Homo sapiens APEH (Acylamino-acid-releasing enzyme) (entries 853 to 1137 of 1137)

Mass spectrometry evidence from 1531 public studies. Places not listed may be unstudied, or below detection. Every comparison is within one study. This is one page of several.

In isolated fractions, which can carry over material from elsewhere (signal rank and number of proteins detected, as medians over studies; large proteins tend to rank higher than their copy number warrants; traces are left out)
* red blood cells, membrane vesicles: #37 of 410 (1 study)
* Brodmann area 39 cortex, sarkosyl-insoluble fraction: #64 of 1200 (1 study)
* cingulate gyrus, sarkosyl-insoluble fraction: #64 of 1100 (1 study)
* blood, depleted of abundant proteins: #54 of 710 (1 study)
* lung cancer cell lines, culture medium: #190 of 4100 (1 study)
* colorectal cancer cell lines, culture medium: #200 of 4100 (1 study)
* hemodialysis filter membrane eluate, eluate: #110 of 1000 (1 study)
* fibroblasts, cytosol: #280 of 6100 (1 study)
* fibroblasts, cytosol (Homo sapiens with Murine respirovirus): #280 of 5900 (1 study)
* angular gyrus, sarkosyl-insoluble fraction: #350 of 7500 (1 study)
* pancreatic cancer cell lines, culture medium: #290 of 4100 (1 study)
* PLB-985 cells, extracellular vesicles: #180 of 1500 (1 study)
* PLB-985 cells, extracellular vesicles (Homo sapiens with Aspergillus fumigatus): #180 of 1500 (1 study)
* hippocampus, lysis buffer extract: #310 of 4300 (1 study)
* pancreatic ductal adenocarcinoma cells, secretome: #290 of 3100 (1 study)
* DiFi cells, extracellular nanoparticles: #190 of 1300 (1 study)
* mesenchymal stromal cells, extracellular vesicles: #240 of 2200 (1 study)
* HPDE H6c7 cells, culture medium: #120 of 510 (1 study)
* HEK293T cells, gel filtration complex fractions: #210 of 1500 (1 study)
* MDA-MB-468 cells, culture medium: #270 of 2400 (1 study)
* skin fibroblasts, extracellular vesicles: #130 of 520 (1 study)
* RKO cells, culture medium: #260 of 2200 (1 study)
* SW480 cells, culture medium: #340 of 3700 (2 studies, 240 to 440)
* neutrophils, cytosol: #230 of 1500 (1 study)
* cancer-associated fibroblasts, culture medium: #380 of 4100 (1 study)
* RT4 cells, amyloid fraction: #210 of 1300 (1 study)
* PC-3 cells, extracellular vesicles: #350 of 3600 (1 study)
* glioblastoma cells, culture medium: #290 of 2300 (2 studies, 220 to 360)
* BxPC-3 cells, culture medium: #310 of 2600 (1 study)
* 1411H cells, culture medium: #190 of 990 (1 study)
* AGS cells, extracellular vesicles: #230 of 1400 (1 study)
* HBEC34-KT cells, culture medium: #440 of 5000 (1 study)
* DiFi cells, supermeres: #210 of 1100 (2 studies, 110 to 310)
* KM12L4a cells, culture medium: #340 of 2700 (1 study)
* retina, lysis buffer extract: #440 of 4400 (1 study)
* bronchoalveolar lavage fluid, depleted of abundant proteins: #240 of 1200 (2 studies, 220 to 260)
* HNSCC cell lines, culture medium: #380 of 3000 (1 study)
* HCT116 cells, membranes: #430 of 3800 (1 study)
* HCT116 cells, culture medium: #350 of 2400 (2 studies, 350 to 360)
* Jurkat cells, extracellular vesicles: #400 of 3100 (2 studies, 320 to 480)
* AGS cells, extracellular vesicles (Homo sapiens with Helicobacter pylori): #290 of 1600 (1 study)
* Huh7 cells, culture medium: #290 of 1400 (1 study)
* A549 cells, late endosomes (Homo sapiens with Influenza A virus): #680 of 7200 (1 study)
* HCT116 cells, cytoplasm: #440 of 3000 (2 studies, 410 to 480)
* keratinocytes, culture medium: #310 of 1400 (2 studies, 300 to 310)
* 3D bone model, culture medium: #400 of 2300 (1 study)
* seminal plasma, extracellular vesicles: #390 of 2200 (1 study)
* JEG-3 cells, extracellular vesicles (Homo sapiens with Zika virus): #340 of 1600 (1 study)
* LoVo cells, culture medium: #390 of 2100 (1 study)
* Huh7 cells, cytoplasm: #650 of 5700 (1 study)
* BEAS-2B cells, cytoplasm: #530 of 3800 (1 study)
* HaCaT cells, culture medium: #290 of 1100 (1 study)
* brain microvascular endothelial cells, culture medium: #360 of 1700 (1 study)
* H1703 cells, culture medium: #290 of 1100 (1 study)
* myotubes, culture medium: #440 of 2500 (1 study)
* fibroblasts, culture medium: #370 of 1700 (1 study)
* MDA-MB-231 cells, culture medium: #460 of 2700 (3 studies, 240 to 530)
* HT-29 cells, culture medium: #420 of 2200 (1 study)
* foreskin fibroblasts, cytoplasm: #690 of 5900 (1 study)
* cerebral cortex, synaptoneurosomes: #670 of 5400 (1 study)
* HPDE cells, culture medium: #400 of 2000 (1 study)
* HEK293F cells, cytoplasm: #690 of 5700 (1 study)
* colorectal cancer organoids, culture medium: #560 of 3700 (1 study)
* Caco-2 cells, culture medium: #420 of 2100 (2 studies, 400 to 440)
* nasal epithelial cells, mucus: #590 of 4000 (1 study)
* KG-1a cells, SMA-resistant membranes: #490 of 2700 (1 study)
* engineered vascular tissue, soluble extract: #850 of 8100 (1 study)
* MDA-MB-231 cells, cytosol: #620 of 4200 (1 study)
* metastatic melanoma tissue, extracellular vesicles: #750 of 6000 (1 study)
* bronchial epithelial cells, mucus: #610 of 4000 (1 study)
* MCF-7 cells, extracellular vesicles: #480 of 2300 (2 studies, 270 to 690)
* breast fibroblasts, extracellular vesicles: #340 of 1100 (1 study)
* A549 cells, culture medium: #540 of 2900 (2 studies, 420 to 660)
* PANC-1 cells, culture medium: #540 of 2800 (1 study)
* iPSC-derived motor neurons, synaptosomes: #600 of 3300 (1 study)
* HEK293T cells, extracellular vesicles: #490 of 2100 (2 studies, 490 to 500)
* SUIT-2 cells, culture medium: #470 of 1900 (1 study)
* HEK293 cells, culture medium: #550 of 2500 (1 study)
* white matter, extracellular vesicles: #650 of 3500 (1 study)
* HEK293F cells, cytosol: #600 of 2900 (1 study)
* HEK293T cells, REEP5-positive ER membrane vesicles: #690 of 3700 (1 study)
* IMR-90 cells, soluble fraction: #970 of 7100 (1 study)
* fetal cortex cerebroids, cellular CHAPS-soluble fraction: #600 of 2700 (1 study)
* COLO 205 cells, culture medium: #560 of 2200 (1 study)
* MDA-MB-231 cells, sheddome supernatant: #550 of 2100 (1 study)
* dental pulp stem cells, culture medium: #580 of 2300 (1 study)
* MOLM-14 cells, extracellular vesicles: #640 of 2800 (1 study)
* MEG-01 cells, secretome: #590 of 2300 (1 study)
* HT-29 cells, extracellular vesicles: #590 of 2300 (1 study)
* HEK293 cells, soluble fraction: #820 of 4300 (1 study)
* Man-13 embryonic stem cells, culture medium: #620 of 2300 (1 study)
* K562 cells, NP-40-soluble fraction: #970 of 5400 (1 study)
* retina, RIPA buffer extract: #930 of 4600 (1 study)
* liver, RIPA-soluble fraction: #650 of 2200 (1 study)
* iPSC-derived astrocytes, extracellular vesicles: #830 of 3600 (1 study)
* lung, soluble fraction: #670 of 2300 (1 study)
* HUVEC, culture medium: #780 of 3100 (1 study)
* iPSC-derived astrocytes, extracellular vesicles (Homo sapiens with JC polyomavirus): #860 of 3600 (1 study)
* urine, extracellular vesicles: #740 of 2700 (3 studies, 98 to 820)
* HEK293 cells, cytosol: #870 of 3500 (1 study)
* MIA PaCa-2 cells, culture medium: #760 of 2600 (1 study)
* hippocampus, RIPA buffer extract: #980 of 4200 (1 study)
* spinal cord, synaptoneurosomes: #1200 of 5500 (1 study)
* kidney organoids, cellular fraction: #1100 of 4100 (1 study)
* liver, microsomes: #1000 of 3800 (1 study)
* vascular smooth muscle cells, extracellular vesicles: #1100 of 3900 (1 study)
* U2OS cells, mitochondria-enriched membranes: #1200 of 3900 (1 study)
* 16HBE14o- cells, microvesicles (Homo sapiens with Mycobacteroides abscessus): #1300 of 4500 (1 study)
* NBL-S cells, plasma membrane: #1400 of 4800 (1 study)
* HEK293T cells, microsomes: #1700 of 6400 (1 study)
* A549 cells, early endosomes (Homo sapiens with Influenza A virus): #2000 of 7400 (1 study)
* glioblastoma cells, mitochondria-associated membranes: #2100 of 7500 (1 study)

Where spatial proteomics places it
* cytosol: U2OS cells, Flp-In 293 cells, HFFF2 cells, HEK293 cells, SGBS preadipocytes, THP-1 cells, iNeurons, iPSC-CMs, CFBE41o- cells, A549 cells

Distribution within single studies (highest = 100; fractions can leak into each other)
* prostate cancer cell lines 100, haematopoietic and lymphoid cancer cell lines 80, skin cancer cell lines 73, large intestine cancer cell lines 66, down to upper aerodigestive tract cancer cell lines 31
* SK-BR-3 cells 100, HCC1937 cells 61, HCC1954 cells 59, LCC2 cells 56, down to HCC1187 cells 37
* HCC1419 cells 100, BT-20 cells 95, T47D cells 89, CAL-51 cells 68, down to MDA-MB-157 cells 51
* SUM185PE cells 100, MDA-MB-453 cells 74, HCC2157 cells 60, HCC1937 cells 55, down to HCC1599 cells 47
* induced pluripotent stem cells 100, neural progenitor cells 72, cortical neurons 16
* induced pluripotent stem cells 100, embryoid bodies 83, foreskin fibroblasts 57
* HT-29 cells 100, induced pluripotent stem cells 79, RKO cells 44
* ME-1 cells 100, Mono-Mac-6 cells 97, SET-2 cells 95, SKM-1 cells 91, down to UT-7 cells 30
* G-361 cells 100, SK-MEL-1 cells 91, SK-MEL-3 cells 85, SH-4 cells 80, down to RPMI-7951 cells 37
* PEER cells 100, TALL-104 cells 87, MOLT-13 cells 85, BE-13 cells 84, down to HPB-ALL cells 30
* TT cells 100, COR-L24 cells 97, KYSE-270 cells 25, SU.86.86 cells 24
* embryonic stem cells 100, 2102Ep cells 84, foreskin fibroblasts 48
* Jurkat cells 100, SK-N-AS cells 74, CAL-33 cells 59, HEK293T cells 48
* stromal vascular fraction 100, white adipose tissue 99, adipocytes 46
* U2OS cells 100, HCT116 cells 98, RPE1 cells 75, HEK293T cells 56
* HuH-1 cells 100, HepG2 cells 98, PLC/PRF/5 cells 98, HuH-6 cells 83, down to PH5CH hepatocytes 33
* SK-MEL-2 cells 100, NCI-H2030 cells 96, NCI-H1975 cells 83, SK-MEL-147 cells 66, down to Jurkat cells 37
* HPAC cells 100, AsPC-1 cells 64, SW1990 cells 61, Panc 10.05 cells 33, down to PANC-1 cells 21
* HuH-1 cells 100, HepG2 cells 97, PLC/PRF/5 cells 97, Huh-6 cells 83, down to PH5CH cells 32
* NCI-H1975 cells culture medium 100, NCI-H23 cells culture medium 60, NCI-H1437 cells culture medium 42
* fractions of blood plasma: extracellular vesicles 100, depleted of abundant proteins 8
* KURAMOCHI cells 100, NIH:OVCAR-3 cells 87, IGROV1 cells 81, CaOV3 cells 75, down to ES-2 cells 34
* red blood cells 100, reticulocytes 52, bone marrow reticulocytes 33
* fractions of neural stem cells: cytosol 100, whole 89, nucleus 20
* fractions of DiFi cells: heavy extracellular vesicles 100, non-vesicular fraction 36, extracellular vesicles 7
* NOMO-1 cells 100, MOLM-16 cells 60, K562 cells 43
* fractions of HEK293T cells: REEP5-positive ER membrane vesicles 100, microsomes 37, whole 35
* fractions of MDA-MB-231 cells: large extracellular vesicles 100, blebbisomes 65, motile vesicles 62, small extracellular vesicles 20

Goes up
* human 22Rv1 prostate cancer cells vs human RWPE-1 benign prostate epithelial cells; 22Rv1 prostate cancer cells vs benign RWPE-1 cells, both in MEM: 2.6× (n=3)
* extracellular vesicles isolated from human amniotic fluid; term vs second trimester gestation: 3× (n=6)
* human Calu-3 cells; SARS-CoV-2 infection (24 h) vs mock: 2.2× (n=3)
* cerebrospinal fluid from human donors; 0.1% blood spike-in vs no blood: 3× (n=4)
* cerebrospinal fluid from human donors; 1% blood spike-in vs no blood: 47× (n=4)
* cerebrospinal fluid from human patients; subarachnoid hemorrhage vs control: 1.9× (n=4)
* adipocytes differentiated in culture from stromal vascular fraction cells of human subcutaneous adipose tissue; rosiglitazone vs solvent control: 1.6× (n=7)
* patient-derived GNS166 glioma stem cells cultured as adherent neural stem cell cultures; 5 µM FRB44 vs untreated: 1.8× (n=4)
* patient-derived GNS166 glioma stem cells cultured as adherent neural stem cell cultures; 5 µM FRB56 vs untreated: 1.9× (n=4)
* human HCC827 lung adenocarcinoma cells; gefitinib-resistant HCC827/GR vs parental HCC827: 1.5× (n=3)
* human HL-60 acute myeloid leukemia cells; venetoclax-azacitidine resistant subline vs parental: 1.6× (n=4)
* human imBMEP-A immortalized bone marrow erythroid progenitor cells; day 7 vs day 0 of differentiation: 1.7× (n=8)
* human induced pluripotent stem cells 201B7 vs human dermal fibroblasts HDF1388 in culture; iPSC 201B7 vs parental dermal fibroblasts: 1.8× (n=3)
* infrarenal abdominal aorta tissue from human adults; aneurysm tissue without thrombus vs control aorta: 3× (n=5)
* human iPSC-derived cardiomyocytes; day 60 vs day 5 of maturation, cTnC D65A mutant: 2.2× (n=3)
* lysosomes isolated by Lyso-IP from human K562 CRISPRi cells (total lysosomal extract); ATP6V1E1 knockdown vs non-targeting control: 1.7× (n=3)
* adjacent non-tumour kidney tissue from patients with chromophobe renal cell carcinoma; chromophobe renal cell carcinoma tumour vs adjacent healthy kidney tissue: 1.6× (n=10)
* fresh-frozen tumour tissue from patients with liver or bile duct cancers; hepatocellular carcinoma vs intrahepatic cholangiocarcinoma on normal liver: 2.6× (n=6)
* human LNCaP prostate cancer cells vs human RWPE-1 benign prostate epithelial cells; LNCaP prostate cancer cells vs benign RWPE-1 cells, both in MEM: 3.1× (n=3)
* human MCF-7 breast cancer cells FACS-sorted from 3D spheroids; co-culture with neural progenitor cells vs spheroids alone: 2× (n=4)
* human MDA-MB-231 breast cancer cells; palbociclib (7 days) vs DMSO, serum-free medium for the last 24 h: 1.3× (n=3)
* serum-free culture medium of human MDA-MB-231 breast cancer cells; palbociclib (7 days) vs DMSO: 1.3× (n=3)
* pancreatic cells differentiated in vitro from human embryonic stem cell line HUES8; day 59 duct-like organoids vs day 13 pancreatic progenitors: 1.5× (n=3)
* human PC3 prostate cancer cells vs human RWPE-1 benign prostate epithelial cells; PC3 prostate cancer cells vs benign RWPE-1 cells, both in MEM: 2.9× (n=3)
* human prostate cancer cells; PDIA1 knockdown vs scrambled control: 3× (n=5)
* human erythrocytes isolated from peripheral blood vs human circulating reticulocytes isolated from peripheral blood; erythrocytes vs circulating reticulocytes: 2× (n=4)
* human RPE1 cells arrested in G1 with palbociclib; palbociclib alone (enlarged) vs palbociclib plus Torin1 for 6 days: 1.4× (n=3)
* skin tape strips from adults with moderate-to-severe atopic dermatitis, abrocitinib arm; abrocitinib 4 weeks vs before treatment, lesional skin: 1.9× (n=11)
* postoperative abdominal drain fluid from patients after pancreatic surgery; postoperative leakage vs no leakage, day 1 after surgery: 1.9× (n=14)
* voided urine of symptomatic post-menopausal women; endometrial cancer vs symptomatic controls without cancer: 2.5× (n=49)
* tissue-engineered human veins; reconditioning with whole blood vs decellularized: 3.4× (n=15)
* human WERI-RB1 retinoblastoma cells; etoposide-resistant WERI-ETOR vs parental WERI-RB1: 2.2× (n=5)

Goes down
* human A1847 ovarian cancer cells; dBET6-resistant vs parental: 1.5× (n=4)
* human A375 melanoma cells; CR-1-31-B (10 nM, 36 h) vs DMSO: 1.6× (n=4)
* human bone marrow reticulocytes vs human circulating reticulocytes isolated from peripheral blood; bone marrow (immature) reticulocytes vs circulating reticulocytes: 1.7× (n=4)
* human C3A hepatocellular carcinoma cells; 3D culture vs 2D culture: 1.5× (n=3)
* conditioned basal media from primary human coronary artery smooth muscle cells; L37AY40A mutant anastellin (30 µM, 24 h) vs untreated: 1.6× (n=3)
* cortical neurons differentiated from human induced pluripotent stem cells vs neural progenitor cells differentiated from human induced pluripotent stem cells; neurons vs neural progenitor cells: 4.4× (n=6)
* 10-week cortical organoids differentiated from human induced pluripotent stem cells vs human induced pluripotent stem cells (UCLiOO017-A-1 line); cortical organoids (IDMA medium) vs undifferentiated iPSCs: 1.7× (n=3)
* 10-week cortical organoids differentiated from human induced pluripotent stem cells vs human induced pluripotent stem cells (UCLiOO017-A-1 line); cortical organoids (BrainPhys medium) vs undifferentiated iPSCs: 2.2× (n=3)
* human HAP1 cells; IFNα2a vs untreated, in USP18 knockout: 1.5× (n=3)
* human HEK293 cells; formalin fixation vs fresh-frozen, 120 min heat incubation: quantified only in fresh 120 min (n=4)
* human FreeStyle 293-F (HEK293) suspension cells; AAV5 triple transfection (72 h) vs mock transfection: 2.6× (n=3)
* human HEK293T cells; chronic heat stress 39 °C for 1 day vs 37 °C, wild type: 1.7× (n=3)
* human HEK293T cells; cPDS vs untreated: 1.6× (n=5)
* human HFF-1 foreskin fibroblasts; HCMV infection (72 h) vs mock, in wild-type cells: 1.9× (n=4)
* human hiPSC-derived Ngn2-induced neurons vs human hiPSCs; Ngn2-induced neurons (18 days) vs hiPSCs: 3.6× (n=2)
* H9 human embryonic stem cells differentiating into induced neurons by NGN2 induction; day 4 vs day 0 of neuronal differentiation: 1.4× (n=2)
* H9 human embryonic stem cells differentiating into induced neurons by NGN2 induction; day 6 vs day 0 of neuronal differentiation: 1.6× (n=2)
* H9 human embryonic stem cells differentiating into induced neurons by NGN2 induction; day 8 vs day 0 of neuronal differentiation: 1.6× (n=2)
* H9 human embryonic stem cells differentiating into induced neurons by NGN2 induction; day 10 vs day 0 of neuronal differentiation: 1.7× (n=2)
* H9 human embryonic stem cells differentiating into induced neurons by NGN2 induction; day 12 vs day 0 of neuronal differentiation: 1.8× (n=2)
* human iPSC-derived NGN2-induced glial-free excitatory neurons (igNeurons) differentiated from iPSCs; 9 days of differentiation vs undifferentiated iPSCs: 2.2× (n=3)
* human iPSC-derived NGN2-induced glial-free excitatory neurons (igNeurons) differentiated from iPSCs; day 40 neurons vs undifferentiated iPSCs: 1.6× (n=3)
* human iPSC-derived cells carrying doxycycline-inducible NGN2, cultured feeder-free; day 14 of neuronal induction vs undifferentiated iPSCs: 1.6× (n=3)
* human induced pluripotent stem cells differentiated into keratinocytes in culture; passage 0 vs day 17 of differentiation: 1.6× (n=5)
* human KOLF2.1J iPSCs differentiated into neurons in culture; day 3 of neuronal differentiation vs undifferentiated iPSCs: 1.6× (n=5)
* human KOLF2.1J iPSCs differentiated into neurons in culture; day 7 of neuronal differentiation vs undifferentiated iPSCs: 1.7× (n=5)
* human NGN3-inducible iPSC-derived neurons (NGN3m line) differentiated in culture; day 5 vs day 0 of doxycycline-induced NGN3 differentiation: 1.8× (n=3)
* human Ff-I01 iPSCs differentiated into hepatocyte-like cells in 2D culture; day 4 of differentiation vs day 0 iPSCs: 1.7× (n=2)
* human Ff-I01 iPSCs differentiated into hepatocyte-like cells in 2D culture; day 7 of differentiation vs day 0 iPSCs: 2.9× (n=3)
* human Ff-I01 iPSCs differentiated into hepatocyte-like cells in 2D culture; day 9 of differentiation vs day 0 iPSCs: 2.3× (n=3)
* human Ff-I01 iPSCs differentiated into hepatocyte-like cells in 2D culture; day 11 of differentiation vs day 0 iPSCs: 2× (n=3); this study has 2 more such comparisons
* human K029A melanoma cells; chronic BRAF-inhibitor resistant vs parental, both DMSO-treated: 1.9× (n=3)
* liver tissue from patients with hepatocellular carcinoma; hepatocellular carcinoma tumor vs adjacent non-tumor tissue: 2.2× (n=124)
* formalin-fixed paraffin-embedded liver tissue from patients with hepatocellular carcinoma; lymphocyte-rich hepatocellular carcinoma vs adjacent normal tissue: 1.8× (n=13)
* immune cell-depleted cell pellets (tumor, hepatocyte and stromal cells) from liver tissue of patients with hepatocellular carcinoma; hepatocellular carcinoma tumor vs adjacent non-tumorous liver: 2× (n=29)
* human MHH-ES-1 Ewing sarcoma cells with doxycycline-inducible EWSR1-FLI1 shRNA; doxycycline-induced EWSR1-FLI1 knockdown vs untreated: 1.6× (n=3)
* human MM.1S multiple myeloma cells; pomalidomide (24 h) vs DMSO: 2.3× (n=2)
* human MM.1S multiple myeloma cells; palbociclib (24 h) vs DMSO: 1.8× (n=2)
* human MM.1S multiple myeloma cells; YKL-06-102 (24 h) vs DMSO: 1.8× (n=2)
* human PaTu-8902 pancreatic cancer cells; 500 nM brequinar (7 days) vs DMSO: 1.4× (n=3)
* human PSN1 pancreatic cancer cells; JNJ-64619178 plus indisulam (96 h) vs DMSO: 1.8× (n=8)
* human RD-ES Ewing sarcoma cells with doxycycline-inducible EWSR1-FLI1 shRNA; doxycycline-induced EWSR1-FLI1 knockdown vs untreated: 1.5× (n=3)
* hemoglobin-depleted erythrocyte ghosts from human donor blood; blood frozen at -80 °C for 21 days vs fresh, ghosts: 19× (n=3)
* erythrocyte membrane vesicles extruded from ghosts of human donor erythrocytes; blood frozen at -80 °C for 21 days vs fresh, extruded vesicles: 170× (n=3)
* human ReNcell neural stem cells differentiated into neurons; day 18 vs day 0 of neuronal induction, 3D culture: 1.5× (n=2)
* human SH-SY5Y neuroblastoma cells; differentiated vs undifferentiated, wild type: 1.8× (n=3)
* sputum of adults and adolescents; primary ciliary dyskinesia vs cystic fibrosis before therapy: 2.4× (n=29)
* sputum of people with cystic fibrosis; ELX/TEZ/IVA treatment vs baseline before treatment: 1.5× (n=23)
* human pluripotent stem cells differentiating into cerebral organoids; 8 days vs 0 min of differentiation: 1.3× (n=4)
* human SW620 colorectal cancer cells; oxaliplatin vs untreated, both with scramble siRNA: 4.4× (n=3)
* human SW620 colorectal cancer cells; oxaliplatin vs untreated, both with OGT knockdown: 4× (n=3)
* human THP-1 monocytic cells; 40 nM bis-HTE-dd-cGAMP for 18 h vs untreated: 1.5× (n=4)
* human U-2 OS osteosarcoma cells; CPSF6 knockdown vs non-silencing control, both at 32 °C: 1.5× (n=4)
* human U-2 OS osteosarcoma cells; CPSF6 knockdown vs non-silencing control, both at 39 °C: 1.5× (n=4)
* human UM-Chor1 chordoma cells expressing Cas9; TBXT-inhibiting DARPin D4 vs control DARPin E3_5, both with non-targeting sgRNA: 1.8× (n=3)
* human UM-Chor1 chordoma cells expressing Cas9; TBXT-inhibiting DARPin D4 vs control DARPin E3_5, both with IGFBP3 knockout: 1.7× (n=3)
* secreted proteins in culture medium of human WI-26 fibroblasts; GRASP55 knockout vs wild type: 2× (n=4)

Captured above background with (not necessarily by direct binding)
* APEX2 proximity-labelling streptavidin pull-downs from human HEK293 Flp-In T-REx cells; APEX2-ULK1 vs APEX2 alone, both with non-targeting siRNA: quantified only in APEX2-ULK1, control siRNA (n=3)
* streptavidin pull-downs of probe-labelled HEK293 cell lysate; alkyne probe ABP865 pull-down vs DMSO: quantified only in Probe ABP865 (n=3)
* streptavidin pull-downs of biotinylated proteins from human HEK293 DPP9 knockout Flp-In T-REx cells; HA-miniTurboID-DPP9 S730A pull-down vs cells without bait, both with thapsigargin: 9× (n=2)
* anti-HA pull-downs from human HEK293T cells; HA-GABARAP-L2 WT pull-down vs HA-only control: quantified only in GABARAP-L2 WT (n=3)
* anti-HA pull-downs from human HEK293T cells; HA-GABARAP-L2 S87/88A pull-down vs HA-only control: quantified only in S87/88A (n=3)
* lysosome immunoprecipitations from human 293T cells expressing tagged TMEM192; TMEM192-3xHA vs TMEM192-2xFLAG IP, in parental cells: quantified only in PAR HA LysoIP (n=4)
* lysosome immunoprecipitations from human 293T cells expressing tagged TMEM192; TMEM192-3xHA vs TMEM192-2xFLAG IP, in TECPR2 mutant cells: 3.5× (n=4)
* streptavidin pull-downs of APEX2-labelled proteins from doxycycline-induced human HEK293T cells expressing APEX2 fusion constructs; wild-type TTP-APEX2 pull-down vs GFP-APEX2 control: 2.4× (n=3)
* streptavidin pull-downs of biotinylated proteins from human RKO cells expressing TurboID-TRIM52 vs streptavidin pull-downs of biotinylated proteins from human RKO cells expressing TurboID-EGFP; TurboID-TRIM52 pull-down vs TurboID-EGFP pull-down, both untreated: 2.9× (n=3)
* streptavidin pull-downs of biotinylated proteins from human U87-MG cells expressing doxycycline-induced MX2 constructs with TurboID; MX2-TurboID fusion vs TurboID released from MX2 (T2A control), both infected with HSV-1: quantified only in MX2 HSV-1 (n=4)

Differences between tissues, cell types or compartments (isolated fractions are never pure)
* Homo sapiens; embryonal carcinoma cells vs foreskin fibroblasts: 1.8× higher (n=3)
* Homo sapiens A549 cells; late vs early endosomes, infected without amphotericin B: 4.3× higher (n=3)
* Homo sapiens; primary adipocytes vs stromal vascular fraction: 2.1× lower (n=7)
* guanidine-HCl extracts of thoracic aortic aneurysm tissue from patients; anion exchange late peak vs protein extract: 5.5× higher (n=4)
* extracellular vesicles isolated by density gradient from postmortem brain tissue of individuals with Alzheimer's disease; density fraction 4 (endo-lysosomal-enriched EVs) vs fraction 1 (plasma membrane-enriched EVs): 2× lower (n=8)
* extracellular vesicles isolated by density gradient from postmortem brain tissue of individuals with Alzheimer's disease; density fraction 8 vs fraction 1: 2.6× lower (n=5)
* archival FFPE triple-negative breast cancer tissue, laser-microdissected cellular neighborhoods; immune-enriched vs tumor-enriched cellular neighborhood: 1.6× higher (n=4)
* Homo sapiens culture medium; CAF secretome vs colorectal cancer cell secretome: 1.4× lower (n=9)
* Homo sapiens CD4+ T cells; nucleus vs cytosol, resting cells: 3.4× lower (n=3)
* Homo sapiens CD4+ T cells; membrane/organelle fraction vs cytosol, resting cells: 3.4× lower (n=3)
* cortical brain tissue of healthy adult humans; isolated cerebral vessels vs bulk cortical tissue: 7.2× lower (n=4)
* Homo sapiens cultured cells; nucleus vs cytoplasm in mock-infected cells: 10× lower (n=4)
* conditioned medium of human DiFi colorectal cancer cells; exomeres vs extracellular vesicle pellet, 2D culture: 5.5× higher (n=3)
* conditioned medium of human DiFi colorectal cancer cells; exomeres vs extracellular vesicle pellet, 3D culture: 3.9× higher (n=3)
* conditioned medium of human DiFi colorectal cancer cells grown in a 3D hollow-fiber bioreactor; heavy EVs vs small EVs: 16× higher (n=4)
* Homo sapiens; embryonic stem cells vs foreskin fibroblasts: 2.1× higher (n=3)
* Homo sapiens; fibroblasts vs embryonic stem cells: 2.2× lower (n=3)
* laser-capture microdissected formalin-fixed lung tissue from humans; fibroblastic foci vs IPF alveoli: 2.2× lower (n=12)
* Homo sapiens; fibroblasts vs iPSCs: 1.7× lower (n=3)
* Homo sapiens; foreskin fibroblasts vs H9 embryonic stem cells: 1.3× lower (n=3)
* Homo sapiens foreskin fibroblasts; nuclear vs cytoplasmic fraction, mock-infected: 7.6× lower (n=3)
* Homo sapiens HEK293F cells; nuclear fraction vs cytoplasmic fraction: 13× lower (n=4)
* Homo sapiens; hepatic stellate cells vs hepatocytes: 2.5× lower (n=3)
* Homo sapiens; HepG2 cells vs PH5CH hepatocytes: 2.9× higher (n=3)
* Homo sapiens; HLE cells vs PH5CH hepatocytes: 1.9× higher (n=3)
* Homo sapiens; HUVECs vs iPSCs: 2.9× lower (n=3)
* Homo sapiens; hiPS cells vs HEK293 cells, both carrying inducible KRAB-dCas9: 3.1× higher (n=3)
* Homo sapiens iPSC-derived cortical neurons; neurites vs somata, wild-type ZNF804A: 1.6× higher (n=5)
* sorted cells of the IDH1-mutant astrocytoma-derived line LGG275 after growth factor withdrawal; CD44-negative GLAST-negative oligodendrocyte-like cells vs CD44-positive GLAST-positive astrocyte-like cells: 2× lower (n=3)
* Homo sapiens; liver sinusoidal endothelial cells vs hepatocytes: 3.1× lower (n=3)
* Homo sapiens; MCF-7 vs HEK293 cells: 1.6× higher (n=3)
* extracellular vesicles from human MDA-MB-231 breast cancer cells; MoVes vs small EVs: 3.2× higher (n=3)
* serum-free conditioned medium of human MRC5 lung fibroblasts; extracellular vesicle fraction vs soluble factor fraction: 2.8× lower (n=5)
* human neural stem cells; nucleus vs whole cell input: 3.7× lower (n=4)
* human neural stem cells; nucleus vs cytosol: 4.4× lower (n=4)
* Homo sapiens; PC3 vs 22RV1 cells, both vehicle controls in full medium: 1.9× higher (n=2)
* Homo sapiens; red blood cells vs dermal interstitial fluid: 110× higher (n=5)
* Homo sapiens; RKO cells vs iPSCs: 1.8× lower (n=3)
* Homo sapiens; SCC-25 cells vs HSC-6 cells: quantified only in HSC-6 (n=3)
* human SW620 colorectal cancer cells; small extracellular vesicles vs cell lysate: 1.9× lower (n=3)

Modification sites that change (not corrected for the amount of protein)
* S185 phosphorylation (P13798): human RPE1 epithelial cells; DYRK1B-SFB overexpression (doxycycline, 36 h) vs DYRK1B control line: 1.5× lower (n=2)
* S185 phosphorylation (P13798): human RPE-1 retinal pigment epithelial cells; DYRK1A(WT)-SFB overexpression vs parental: 1.4× lower (n=4)
* S187 phosphorylation (P13798): human OVCAR5 ovarian cancer cells; cisplatin for 24 h vs untreated, V5-CT45 cells: 2.4× lower (n=4)
* S187 phosphorylation (P13798): human PANC-1 pancreatic carcinoma cells; vvDD-IL2 vaccinia virus infection vs mock: 1.3× lower (n=4)
* S187 phosphorylation (P13798): human pluripotent stem cells differentiating into cerebral organoids; 8 days vs 0 min of differentiation: 1.4× lower (n=4)